## Mus musculus Npc1l1 NPC1-like intracellular cholesterol transporter 1

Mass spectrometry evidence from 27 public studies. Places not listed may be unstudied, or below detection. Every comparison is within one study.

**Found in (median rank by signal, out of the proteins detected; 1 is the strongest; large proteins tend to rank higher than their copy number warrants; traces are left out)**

small intestine epithelium  #480 of 4200 (2 studies, 390 to 560)
ileum  #600 of 6100 (1 study)
feces (microbial community with Mus musculus)  #240 of 720 (2 studies, 240 to 250)
feces  #330 of 990 (1 study)
intestine  #1200 of 6000 (4 studies, 310 to 1600)
jejunum  #1100 of 4500 (4 studies, 440 to 2200)
small intestine  #1800 of 6000 (2 studies, 1500 to 2000)
intestinal organoids  #2300 of 4400 (2 studies, 1600 to 3100)
pancreatic cancer cells  #3800 of 7100 (1 study)
liver  #3800 of 5600 (2 studies, 2400 to 5100)
spinal cord stem cell cultures  #5200 of 7700 (1 study)
dorsal root ganglion  #5700 of 8800 (2 studies, 5200 to 6200)

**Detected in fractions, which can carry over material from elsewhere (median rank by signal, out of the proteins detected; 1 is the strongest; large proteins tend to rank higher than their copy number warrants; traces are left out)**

intestine, integral membranes  #130 of 1900 (1 study)
intestinal organoids, mitochondria  #520 of 2700 (1 study)

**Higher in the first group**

mini-gut organoids grown from mouse Lgr5+ intestinal stem cells in Matrigel; differentiated enterocyte-like state (Wnt inhibition with IWP-2) vs crypt-like state (Wnt stimulation with CHIR99021): 46-fold (n=3)
mini-gut organoids grown in Matrigel from mouse Lgr5+ intestinal stem cells; differentiated (Wnt inhibition, IWP-2) vs crypt-like (Wnt stimulation, CHIR99021): 56-fold (n=3)
small intestinal organoids from VillinCreER T2 Cdk8 flox/flox Cdk19 knockout mice; 4-OHT-induced Cdk8 deletion (Cdk8/19 knockout) vs ethanol vehicle: 1.5-fold (n=3)
livers of adult female mice after 24 h fasting; hepatocyte Tsc1 knockout with RagA GTP vs wild type: 2.4-fold (n=4)

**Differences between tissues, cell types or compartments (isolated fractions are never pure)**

Mus musculus; Lgr5-high cells vs Lgr5-low cells: 2.4-fold lower (n=12)
Mus musculus; epithelial cell-enriched fraction vs whole jejunum tissue: 2.8-fold higher (n=9)